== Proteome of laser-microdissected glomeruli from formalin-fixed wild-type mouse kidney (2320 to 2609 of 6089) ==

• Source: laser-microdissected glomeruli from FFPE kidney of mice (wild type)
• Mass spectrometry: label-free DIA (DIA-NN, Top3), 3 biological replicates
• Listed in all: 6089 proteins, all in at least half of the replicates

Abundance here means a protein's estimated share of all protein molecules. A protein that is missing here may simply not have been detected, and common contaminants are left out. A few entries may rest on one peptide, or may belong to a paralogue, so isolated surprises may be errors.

• Large ribosomal subunit protein eL19 (Rpl19): 60 ppm
• NAD-dependent malic enzyme, mitochondrial (Me2): 60 ppm
• Exosome RNA helicase MTR4 (Mtrex): 60 ppm
• Beta-adducin (Add2): 59 ppm
• RNA-binding protein with serine-rich domain 1 (Rnps1): 59 ppm, detected in 2 of 3
• Very-long-chain 3-oxoacyl-CoA reductase (Hsd17b12): 59 ppm
• Biogenesis of lysosome-related organelles complex 1 subunit 4 (Bloc1s4): 59 ppm
• Cohesin subunit SA-1 (Stag1/Stag2): 59 ppm
• V-type proton ATPase subunit G 3 (Atp6v1g3): 59 ppm
• Late secretory pathway protein AVL9 homolog (Avl9): 59 ppm
• BRO1 domain-containing protein BROX (Brox): 59 ppm
• Hyaluronan and proteoglycan link protein 1 (Hapln1): 59 ppm
• E3 ubiquitin-protein ligase RNF213 (Rnf213): 59 ppm
• Serine/threonine-protein kinase TAO1 (Taok1): 59 ppm
• Atlastin-3 (Atl3): 59 ppm
• Rab-like protein 6 (Rabl6): 59 ppm
• Poly(A)-specific ribonuclease PARN (Parn): 59 ppm
• Acyl-coenzyme A amino acid N-acyltransferase 1 (Acnat1/Acnat2): 59 ppm
• Galectin-9 (Lgals9): 59 ppm
• Ephrin-B2 (Efnb2): 59 ppm
• Rho GTPase-activating protein 29 (Arhgap29): 59 ppm
• Semaphorin-5A (Sema5a): 59 ppm
• Golgi-associated plant pathogenesis-related protein 1 (Glipr2): 59 ppm
• Decreased expression in renal and prostate cancer protein (Derpc): 59 ppm
• Choline/ethanolamine kinase (Chkb): 59 ppm
• Synaptosomal-associated protein 29 (Snap29): 59 ppm
• Rab GTPase-binding effector protein 2 (Rabep2): 59 ppm
• SRC kinase signaling inhibitor 1 (Srcin1): 59 ppm
• Double-stranded RNA-binding protein Staufen homolog 1 (Stau1): 59 ppm
• Glycerate kinase (Glyctk): 59 ppm
• Histone-arginine methyltransferase CARM1 (Carm1): 59 ppm
• Mitochondrial 2-oxodicarboxylate carrier (Slc25a21): 59 ppm
• Eukaryotic translation initiation factor 4E (Eif4e): 58 ppm
• Protein OS-9 (Os9): 58 ppm
• Serine protease HTRA4 (Htra4/Htra2): 58 ppm
• Toll-interacting protein (Tollip): 58 ppm
• Arpin (Arpin): 58 ppm
• CDKN2A-interacting protein (Cdkn2aip): 58 ppm
• Procollagen-lysine,2-oxoglutarate 5-dioxygenase 1 (Plod1): 58 ppm
• Exosome complex component MTR3 (Exosc6): 58 ppm
• Plasma membrane calcium-transporting ATPase 4 (Atp2b4): 58 ppm
• Kinectin (Ktn1): 58 ppm
• Integrin beta-5 (Itgb5): 58 ppm
• Filamin-binding LIM protein 1 (Fblim1): 58 ppm
• Small ribosomal subunit protein mS22 (Mrps22): 58 ppm
• Methionine-R-sulfoxide reductase B3, mitochondrial (Msrb3): 58 ppm
• Actin-binding LIM protein 1 (Ablim1): 58 ppm
• Armadillo repeat-containing protein 1 (Armc1): 58 ppm
• Protein S100-A4 (S100a4): 58 ppm
• Sedoheptulokinase (Shpk): 58 ppm
• Epsin-2 (Epn2): 58 ppm
• Reticulocalbin-1 (Rcn1): 58 ppm
• Cofilin-2 (Cfl2): 58 ppm
• Latent-transforming growth factor beta-binding protein 4 (Ltbp4): 58 ppm
• Nicotinamide/nicotinic acid mononucleotide adenylyltransferase 3 (Nmnat3): 58 ppm
• Coronin-2A (Coro2a): 58 ppm
• Disintegrin and metalloproteinase domain-containing protein 17 (Adam17): 58 ppm
• Glutamate carboxypeptidase 2 (Folh1): 58 ppm
• Peroxisomal N(1)-acetyl-spermine/spermidine oxidase (Paox): 58 ppm
• Volume-regulated anion channel subunit LRRC8C (Lrrc8c): 58 ppm
• Inter-alpha-trypsin inhibitor heavy chain H2 (Itih2): 58 ppm
• Mitochondrial disaggregase (Clpb): 58 ppm
• [Pyruvate dehydrogenase (acetyl-transferring)] kinase isozyme 3, mitochondrial (Pdk3): 58 ppm
• Inactive tyrosine-protein kinase transmembrane receptor ROR1 (Ror1): 58 ppm
• Peroxisomal 2,4-dienoyl-CoA reductase [(3E)-enoyl-CoA-producing] (Decr2): 57 ppm
• mRNA export factor (Rae1): 57 ppm
• Tyrosine-protein phosphatase non-receptor type 6 (Ptpn6): 57 ppm
• D-amino-acid oxidase (Dao): 57 ppm
• 1-phosphatidylinositol 4,5-bisphosphate phosphodiesterase epsilon-1 (Plce1): 57 ppm
• Protein SEC13 homolog (Sec13): 57 ppm
• Protein BRICK1 (Brk1): 57 ppm
• Integrin alpha-L (Itgal): 57 ppm
• PHD finger protein 10 (Phf10): 57 ppm, detected in 2 of 3
• Alpha-catulin (Ctnnal1): 57 ppm
• CTP synthase 2 (Ctps2): 57 ppm
• Tubulin polymerization-promoting protein family member 3 (Tppp3): 57 ppm
• YLP motif-containing protein 1 (Ylpm1): 57 ppm
• Hypoxanthine-guanine phosphoribosyltransferase (Hprt1): 57 ppm
• Cartilage-associated protein (Crtap): 57 ppm
• E3 ubiquitin-protein ligase RNF25 (Rnf25): 57 ppm
• Protein FAM168A (Fam168a): 57 ppm
• SH2 domain-containing protein 4A (Sh2d4a): 57 ppm
• cAMP-regulated phosphoprotein 19 (Arpp19): 57 ppm
• Galectin-3-binding protein (Lgals3bp): 57 ppm
• D-aminoacyl-tRNA deacylase 1 (Dtd1): 57 ppm
• MOB-like protein phocein (Mob4): 57 ppm
• AP-1 complex subunit mu-1 (Ap1m1): 57 ppm
• DnaJ homolog subfamily C member 24 (Dnajc24): 57 ppm
• Heat shock-related 70 kDa protein 2 (Hspa2): 57 ppm
• Coiled-coil domain-containing protein 82 (Ccdc82): 57 ppm
• TBC1 domain family member 17 (Tbc1d17): 57 ppm
• Translation initiation factor IF-2, mitochondrial (Mtif2): 57 ppm
• Tumor susceptibility gene 101 protein (Tsg101): 57 ppm
• GDP-mannose 4,6 dehydratase (Gmds): 57 ppm
• Protein CutA (Cuta): 57 ppm
• Mitochondrial potassium channel (Ccdc51): 57 ppm
• Dual specificity protein phosphatase 23 (Dusp23): 57 ppm
• E3 UFM1-protein ligase 1 (Ufl1): 57 ppm
• 26S proteasome regulatory subunit 10B (Psmc6): 57 ppm
• Proteasome subunit beta type-3 (Psmb3): 57 ppm
• Coatomer subunit epsilon (Cope): 57 ppm
• Saccharopine dehydrogenase-like oxidoreductase (Sccpdh): 57 ppm
• PAT complex subunit CCDC47 (Ccdc47): 57 ppm
• Cytochrome P450 2J5 (Cyp2j5): 57 ppm
• Complement component 1 Q subcomponent-binding protein, mitochondrial (C1qbp): 57 ppm
• Dipeptidyl peptidase 1 (Ctsc): 57 ppm
• FACT complex subunit SSRP1 (Ssrp1): 57 ppm
• Synaptojanin-2-binding protein (Synj2bp): 57 ppm
• Protein FAM234A (Fam234a): 57 ppm
• Rabankyrin-5 (Ankfy1): 57 ppm
• Exocyst complex component 2 (Exoc2): 57 ppm
• Survival of motor neuron-related-splicing factor 30 (Smndc1): 56 ppm
• Serine/threonine-protein kinase N2 (Pkn2): 56 ppm
• Nuclear respiratory factor 1 (Nrf1): 56 ppm
• Large ribosomal subunit protein mL43 (Mrpl43): 56 ppm
• Vesicle transport protein GOT1B (Golt1b): 56 ppm
• Heterogeneous nuclear ribonucleoprotein D-like (Hnrnpdl): 56 ppm
• Exosome complex component RRP4 (Exosc2): 56 ppm
• RNA-binding protein 25 (Rbm25): 56 ppm
• Cullin-5 (Cul5): 56 ppm
• Thromboxane A2 receptor (Tbxa2r): 56 ppm
• Paralemmin-1 (Palm): 56 ppm
• Formin-binding protein 1 (Fnbp1): 56 ppm
• Serine/threonine-protein kinase 38 (Stk38): 56 ppm
• Tyrosine-protein phosphatase non-receptor type 1 (Ptpn1): 56 ppm
• Calcium/calmodulin-dependent protein kinase type 1 (Camk1): 56 ppm
• Interferon-induced very large GTPase 1 (Gvin1): 56 ppm
• 1-phosphatidylinositol 4,5-bisphosphate phosphodiesterase beta-1 (Plcb1): 56 ppm
• Zinc finger Ran-binding domain-containing protein 2 (Zranb2): 56 ppm
• Golgin subfamily A member 2 (Golga2): 56 ppm
• RNA 3'-terminal phosphate cyclase (RtcA): 56 ppm
• E3 ubiquitin-protein ligase BRE1A (Rnf20): 56 ppm
• Thioredoxin reductase 2, mitochondrial (Txnrd2): 56 ppm
• Latexin (Lxn): 56 ppm
• Small ribosomal subunit protein uS5m (Mrps5): 56 ppm
• Serine/threonine-protein phosphatase 2A 56 kDa regulatory subunit alpha isoform (Ppp2r5a): 55 ppm
• DnaJ homolog subfamily B member 12 (Dnajb12): 55 ppm
• 1-acyl-sn-glycerol-3-phosphate acyltransferase epsilon (Agpat5): 55 ppm
• Acyl-CoA-binding domain-containing protein 5 (Acbd5): 55 ppm
• NAD-dependent protein deacylase sirtuin-5, mitochondrial (Sirt5): 55 ppm
• Protein MAL2 (Mal2): 55 ppm
• Stomatin (Stom): 55 ppm
• Serine/threonine-protein kinase MARK2 (Mark2): 55 ppm
• Inositol monophosphatase 2 (Impa2): 55 ppm
• Proto-oncogene tyrosine-protein kinase Src (Src/Yes1): 55 ppm
• Solute carrier family 25 member 45 (Slc25a45): 55 ppm
• Asparagine--tRNA ligase, cytoplasmic (Nars1): 55 ppm
• Peptidyl-prolyl cis-trans isomerase FKBP9 (Fkbp9): 55 ppm
• Apolipoprotein A-II (Apoa2): 55 ppm
• Thioredoxin domain-containing protein 17 (Txndc17): 55 ppm
• Prostaglandin E synthase 2 (Ptges2): 55 ppm
• Pyrroline-5-carboxylate reductase 3 (Pycr3): 55 ppm
• Galectin-3 (Lgals3): 55 ppm
• 1-phosphatidylinositol 4,5-bisphosphate phosphodiesterase delta-1 (Plcd1): 55 ppm
• Lysosomal alpha-glucosidase (Gaa): 55 ppm
• Nuclear factor 1 A-type (Nfia): 55 ppm
• Golgi reassembly-stacking protein 2 (Gorasp2): 55 ppm
• Formin-like protein 2 (Fmnl2): 55 ppm
• Transcription factor p65 (Rela): 55 ppm
• Protein PRRC2B (Prrc2b): 55 ppm
• AMP deaminase 2 (Ampd2): 55 ppm
• WD40 repeat-containing protein SMU1 (Smu1): 55 ppm
• Multifunctional protein CAD (Cad): 55 ppm
• AP-1 complex subunit gamma-like 2 (Ap1g2): 55 ppm
• Citramalyl-CoA lyase, mitochondrial (Clybl): 55 ppm
• SUMO-activating enzyme subunit 1 (Sae1): 55 ppm
• UDP-N-acetylglucosamine--peptide N-acetylglucosaminyltransferase 110 kDa subunit (Ogt): 55 ppm
• Protein argonaute-1 (Ago1): 55 ppm
• Protein Shroom4 (Shroom4/Shroom2/Shroom3): 55 ppm
• UPF0690 protein C1orf52 homolog (Q9CWU4): 55 ppm
• 3-oxoacyl-[acyl-carrier-protein] reductase (Cbr4): 54 ppm
• T-box transcription factor TBX3 (Tbx3): 54 ppm
• Pre-mRNA-splicing factor SYF1 (Xab2): 54 ppm
• Signal transducer and activator of transcription 5A (Stat5a/Stat5b): 54 ppm
• Multifunctional methyltransferase subunit TRM112-like protein (Trmt112): 54 ppm
• Ketimine reductase mu-crystallin (Crym): 54 ppm
• Protein MTSS 1 (Mtss1): 54 ppm
• Protein phosphatase 1 regulatory subunit 21 (Ppp1r21): 54 ppm
• Zinc finger protein ubi-d4 (Dpf2): 54 ppm
• DNA-directed RNA polymerase II subunit RPB1 (Polr2a): 54 ppm
• N-alpha-acetyltransferase 35, NatC auxiliary subunit (Naa35): 54 ppm
• Spastin (Spast): 54 ppm
• Cullin-2 (Cul2): 54 ppm
• L-2-hydroxyglutarate dehydrogenase, mitochondrial (L2hgdh): 54 ppm
• Trans-L-3-hydroxyproline dehydratase (L3hypdh): 54 ppm
• Plexin-A1 (Plxna1): 54 ppm
• Mitogen-activated protein kinase 12 (Mapk12): 54 ppm
• Pleckstrin homology domain-containing family A member 6 (Plekha6): 54 ppm
• Melanoma inhibitory activity protein 2 (Mia2): 54 ppm
• Ena/VASP-like protein (Evl): 54 ppm
• Protein LZIC (Lzic): 54 ppm
• Choline transporter-like protein 4 (Slc44a4): 54 ppm
• Selenocysteine-specific elongation factor (Eefsec): 54 ppm
• Opioid growth factor receptor (Ogfr): 54 ppm
• Epsin-3 (Epn3): 54 ppm
• DENN domain-containing protein 1A (Dennd1a): 54 ppm
• Ras-related protein Rab-9A (Rab9a): 54 ppm
• Heat shock 70 kDa protein 4L (Hspa4l): 54 ppm
• Ectonucleoside triphosphate diphosphohydrolase 5 (Entpd5): 54 ppm
• Zinc finger protein 185 (Znf185): 54 ppm
• Sialidase-1 (Neu1): 54 ppm
• Lumican (Lum): 54 ppm
• Tyrosine-protein phosphatase non-receptor type 21 (Ptpn21): 54 ppm
• DBIRD complex subunit ZNF326 (Znf326): 54 ppm
• Nuclear receptor-binding protein (Nrbp1): 53 ppm
• Nucleolar protein 56 (Nop56): 53 ppm
• Glycine dehydrogenase (decarboxylating), mitochondrial (Gldc): 53 ppm
• Aspartoacylase (Aspa): 53 ppm
• Malonyl-CoA decarboxylase, mitochondrial (Mlycd): 53 ppm
• LanC-like protein 2 (Lancl2): 53 ppm
• Protein ARK2N (Ark2n): 53 ppm, detected in 2 of 3
• Antiviral innate immune response receptor RIG-I (Rigi): 53 ppm
• Prenylcysteine oxidase 1 (Pcyox1): 53 ppm
• Ubiquinone biosynthesis protein COQ9, mitochondrial (Coq9): 53 ppm
• Arrestin-C (Arr3): 53 ppm
• Solute carrier family 22 member 12 (Slc22a12): 53 ppm
• Collagen alpha-1(V) chain (Col5a1): 53 ppm
• Leucine-rich repeat and calponin homology domain-containing protein 1 (Lrch1): 53 ppm
• Component of Sp100-rs (Csprs): 53 ppm
• Transformer-2 protein homolog beta (Tra2b): 53 ppm
• ABI gene family member 3 (Abi3): 53 ppm
• Zinc finger protein ZPR1 (Zpr1): 53 ppm
• ATP-dependent RNA helicase DDX19A (Ddx19a): 53 ppm
• Nuclear envelope pore membrane protein POM 121 (Pom121): 53 ppm
• DNA repair protein XRCC1 (Xrcc1): 53 ppm
• Peptidyl-prolyl cis-trans isomerase NIMA-interacting 4 (Pin4): 53 ppm
• Cadherin-2 (Cdh2): 53 ppm
• Sequestosome-1 (Sqstm1): 53 ppm
• Signal-induced proliferation-associated 1-like protein 2 (Sipa1l2): 53 ppm
• Serine/threonine-protein kinase mTOR (Mtor): 53 ppm
• FRAS1-related extracellular matrix protein 2 (Frem2): 53 ppm
• Protein CASP (Cux1): 53 ppm
• Phosphofurin acidic cluster sorting protein 2 (Pacs2): 53 ppm
• Leucyl-cystinyl aminopeptidase (Lnpep): 53 ppm
• Maspardin (Spg21): 53 ppm, detected in 2 of 3
• Tyrosine-protein phosphatase non-receptor type 12 (Ptpn12): 53 ppm
• Prolyl 4-hydroxylase subunit alpha-2 (P4ha2): 53 ppm
• Kinesin-like protein KIF2A (Kif2a): 53 ppm
• Nesprin-2 (Syne2): 53 ppm
• Neutral alpha-glucosidase C (Ganc): 53 ppm
• Ubiquinone biosynthesis protein COQ4 homolog, mitochondrial (Coq4): 53 ppm
• Cleavage and polyadenylation specificity factor subunit 5 (Nudt21): 53 ppm
• CTP synthase 1 (Ctps1/Ctps2): 53 ppm
• Zinc finger CCCH domain-containing protein 11A (Zc3h11a): 53 ppm
• LEM domain-containing protein 2 (Lemd2): 53 ppm
• ER membrane protein complex subunit 1 (Emc1): 53 ppm
• Vacuolar protein sorting-associated protein 33B (Vps33b): 53 ppm
• COMM domain-containing protein 2 (Commd2): 53 ppm
• AP-3 complex subunit sigma-2 (Ap3s2): 53 ppm
• Protein NDRG3 (Ndrg3): 52 ppm
• DNA replication licensing factor MCM3 (Mcm3): 52 ppm
• E3 ubiquitin-protein ligase ZFP91 (Zfp91): 52 ppm
• Leucine-rich repeat-containing protein 1 (Lrrc1): 52 ppm
• Nuclear autoantigen Sp-100 (Sp100): 52 ppm
• Protein LSM12 (Lsm12): 52 ppm
• Negative elongation factor A (Nelfa): 52 ppm
• Arf-GAP with dual PH domain-containing protein 2 (Adap2): 52 ppm
• N-alpha-acetyltransferase 30 (Naa30): 52 ppm
• Urocanate hydratase (Uroc1): 52 ppm
• CXXC motif containing zinc binding protein (Czib): 52 ppm
• Guanine nucleotide-binding protein subunit alpha-13 (Gna13): 52 ppm
• Mannose-6-phosphate isomerase (Mpi): 52 ppm
• Heme-binding protein 1 (Hebp1): 52 ppm
• Antigen peptide transporter 2 (Tap2): 52 ppm
• High mobility group protein HMGI-C (Hmga2): 52 ppm
• Translocating chain-associated membrane protein 1 (Tram1): 52 ppm
• E3 ubiquitin-protein ligase HECTD1 (Hectd1): 52 ppm
• Ubiquitin carboxyl-terminal hydrolase isozyme L3 (Uchl3/Uchl4): 52 ppm
• E3 ubiquitin-protein ligase UBR1 (Ubr1): 52 ppm
• UDP-N-acetylglucosamine transferase subunit ALG14 (Alg14): 52 ppm
• Transformer-2 protein homolog alpha (Tra2a): 52 ppm
• Cell division cycle and apoptosis regulator protein 1 (Ccar1): 52 ppm
• E3 ubiquitin-protein ligase TRIP12 (Trip12): 52 ppm
• Developmentally-regulated GTP-binding protein 1 (Drg1): 52 ppm
• Liprin-beta-1 (Ppfibp1): 52 ppm
• Heat shock 70 kDa protein 14 (Hspa14): 52 ppm
• Tripeptidyl-peptidase 2 (Tpp2): 52 ppm
• Apoptosis-stimulating of p53 protein 2 (Tp53bp2): 52 ppm
• Oncoprotein-induced transcript 3 protein (Oit3): 52 ppm
• Nuclear pore complex protein Nup107 (Nup107): 52 ppm
• Serine/arginine repetitive matrix protein 1 (Srrm1): 52 ppm
• Large ribosomal subunit protein eL34 (Rpl34): 52 ppm
• Pleckstrin homology domain-containing family O member 2 (Plekho2): 52 ppm
• Small ribosomal subunit protein mS27 (Mrps27): 52 ppm
• Ribonucleoprotein PTB-binding 1 (Raver1): 52 ppm
• Carboxypeptidase D (Cpd): 52 ppm
• Mitochondrial inner membrane protein OXA1L (Oxa1l): 52 ppm
• Exocyst complex component 1 (Exoc1): 52 ppm
• Carbonic anhydrase 14 (Ca14): 52 ppm
• Non-histone chromosomal protein HMG-17 (Hmgn2): 51 ppm